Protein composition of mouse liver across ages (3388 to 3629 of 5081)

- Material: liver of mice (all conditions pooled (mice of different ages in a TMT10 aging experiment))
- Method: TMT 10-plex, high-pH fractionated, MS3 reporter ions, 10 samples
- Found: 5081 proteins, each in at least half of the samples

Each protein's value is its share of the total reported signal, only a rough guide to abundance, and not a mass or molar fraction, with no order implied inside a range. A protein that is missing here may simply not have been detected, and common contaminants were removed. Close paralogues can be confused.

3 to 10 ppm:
gene_name,accession
Abcc9,P70170
Abcf3,Q8K268
Abracl,Q4KML4
Acp2,P24638
Actl6a,Q9Z2N8
Adck1,Q9D0L4
Agfg1,Q8K2K6
Agfg2,Q80WC7
Ahcyl2,Q68FL4
Ahsa2,Q8N9S3
Aplp2,Q06335
Apom,Q9Z1R3
Araf,P04627
Arfgap3,Q9D8S3
Arhgap5,P97393
Arih2,Q9Z1K6
Arpp19,P56212
Arrb1,Q8BWG8
Ascc1,Q9D8Z1
Asns,Q61024
Atg16l1,Q8C0J2
Atxn7l3b,Q3UD01
Bag4,Q8CI61
Baz1b,Q9Z277
Bccip,Q9CWI3
Bco2,Q99NF1
Bicd2,Q921C5
Bmp2k,Q91Z96
C1qb,P14106
C1rl,Q3UZ09
Ca14,Q9WVT6
Ca5b,Q9QZA0
Cant1,Q8VCF1
Ccdc9,Q8VC31
Cdc42ep4,Q9JM96
Cdc73,Q8JZM7
Cdk6,Q64261
Cfp,P11680
Chmp7,Q8R1T1
Chuk,Q60680
Cirbp,P60824
Clasp1,Q80TV8
Cmtm4,Q8CJ61
Cnot9,Q9JKY0
Col6a1,Q04857
Commd2,Q8BXC6
Cox17,P56394
Cpsf1,Q9EPU4
Crlf3,Q9Z2L7
Crnkl1,P63154
Dnajc22,Q8CHS2
Dpep1,P31428
Dpm3,Q9D1Q4
Dtnb/Dtna,O70585
Dus3l,Q91XI1
Efr3a,Q8BG67
Eif4e2,Q8BMB3
Eng,Q63961
Entpd1,P55772
Epb41l4b/Epb41l5,Q9JMC8
Ergic3,Q9CQE7
Exosc3,Q7TQK4
Exosc8,Q9D753
Fads2,Q9Z0R9
Fam210a,Q8BGY7
Fbxo4,Q8CHQ0
Fcgr2,P08101
Fgl1,Q71KU9
Fmr1,P35922
Fn3k,Q9ER35
Fxr2/Fmr1,Q9WVR4
Fyb1,O35601
Galnt2,Q6PB93
Gatd1,Q8BFQ8
Gatm,Q9D964
Gbp3,Q61107
Glrx2,Q923X4
Gltp,Q9JL62
Gnl3,Q8CI11
Golga1,Q9CW79
Gpc4,P51655
Gprin3,Q8BWS5
Gtpbp1,O08582
Gtpbp8,Q9CY28
Hamp,Q9EQ21
Hax1,O35387
Hcls1,P49710
Hdac2,P70288
Hip1,Q8VD75
Hk3,Q3TRM8
Hmga1,P17095
Ifi204,P0DOV2
Ifi27l2b,Q8VC49
Ifi30,Q9ESY9
Igfbp7,Q61581
Itgal,P24063
Jchain,P01592
Kdsr,Q6GV12
Kif2a,P28740
Klc1/Klc2,O88447
Lamtor2,Q9JHS3
Lemd2,Q6DVA0
Lpin1,Q91ZP3
Lrrc40,Q9CRC8
Lsp1,P19973
Lztfl1,Q9JHQ5
Mafg,O54790
Mal2,Q8BI08
Map2k4,P47809
Map7,O88735
Mblac2,Q8BL86
Mbnl1,Q9JKP5
Mboat7,Q8CHK3
Mcur1,Q9CXD6
Mib1,Q80SY4
Micu1,Q8VCX5
Mif4gd,Q3UBZ5
Mpdz,Q8VBX6
Mrpl10,Q3TBW2
Mrpl58,Q8R035
Mrps14,Q9CR88
Mrps6,P58064
Msrb2,Q78J03
Mtmr10,Q7TPM9
Myo9b,Q9QY06
Myof,Q69ZN7
Naa25,Q8BWZ3
Naaa,Q9D7V9
Ncstn,P57716
Ndrg3,Q9QYF9
Nek9,Q8K1R7
Nelfb,Q8C4Y3
Npm3,Q9CPP0
Nt5dc1,Q8C5P5
Nudt9,Q8BVU5
Nup37,Q9CWU9
Osbpl11,Q8CI95
Oxct1,Q9D0K2
P06330,P06330
P4ha1,Q60715
Paqr9,Q6TCG2
Pde12,Q3TIU4
Pdgfra/Mapk3/Pdgfrb/…,P26618
Pes1,Q9EQ61
Pex11b,Q9Z210
Pfn3,Q9DAD6
Pgghg,Q8BP56
Phrf1,A6H619
Pip4k2b,Q80XI4
Pip4k2c,Q91XU3
Polb,Q8K409
Polr2d,Q9D7M8
Ppp1r3b,Q8C767
Prkar1b/Prkar1a,P12849
Proc,P33587
Prpf38b,Q80SY5
Psmd10,Q9Z2X2
Psmg3,Q9CZH3
Ptprf,A2A8L5
Pum3,Q8BKS9
Pusl1,A2ADA5
Pxmp4,Q9JJW0
Q91Z58,Q91Z58
Q9D9S1,Q9D9S1
Qsox1,Q8BND5
Rad21,Q61550
Rbm17,Q8JZX4
Rbms1,Q91W59
Reep3,Q99KK1
Retreg2,Q6NS82
Riox2,Q8CD15
Rnf20,Q5DTM8
Rnf214,Q8BFU3
Rpap3,Q9D706
Rpe,Q8VEE0
Rpl37a,P61514
Rptor,Q8K4Q0
RtcA,Q9D7H3
Rusf1,Q91W34
Saysd1,Q8K190
Sdhd,Q9CXV1
Selenow,P63300
Serf2,P84102
Sf3b5,Q923D4
Sh3glb1,Q9JK48
Sil1,Q9EPK6
Snrpd3,P62320
Spast,Q9QYY8
Sqstm1,Q64337
Stat6,P52633
Stk24/Stk25,Q99KH8
Stra6l,Q9DBN1
Sumo1,P63166
Supt6h,Q62383
Swap70,Q6A028
Syk,P48025
Synj1,Q8CHC4
Synrg,Q5SV85
Tatdn1,Q6P8M1
Tbc1d13,Q8R3D1
Tfip11,Q9ERA6
Thyn1,Q91YJ3
Timm22,Q9CQ85
Tiprl,Q8BH58
Tm9sf1,Q9DBU0
Tmf1,B9EKI3
Tmprss6,Q9DBI0
Tns3,Q5SSZ5
Tollip,Q9QZ06
Tomm7,Q9D173
Tppp,Q7TQD2
Trip4,Q9QXN3
Trir,Q9D735
Tsr2,Q8C8T8
Tubb4b,P68372
Uaca,Q8CGB3
Ube2e1/Ube2e2,P52482
Ube2o,Q6ZPJ3
Ube2z,Q3UE37
Ube4b,Q9ES00
Ubxn6,Q99PL6
Uqcc3,Q8K2T4
Vma21,Q78T54
Vnn3,Q9QZ25
Vps33a,Q9D2N9
Vps37b,Q8R0J7
Vps45,P97390
Vps53,Q8CCB4
Washc3,Q9CR27
Wdr18,Q4VBE8
Wdr44,Q6NVE8
Wdr45b,Q9CR39
Wdr5,P61965
Xpo4,Q9ESJ0
Xrn1,P97789
Zfand6,Q9DCH6
Zmat2,Q9CPW7
Znf598,Q80YR4
Znf609/Adh1,Q8BZ47
Znf622,Q91VY9
Zranb2,Q9R020
Zw10,O54692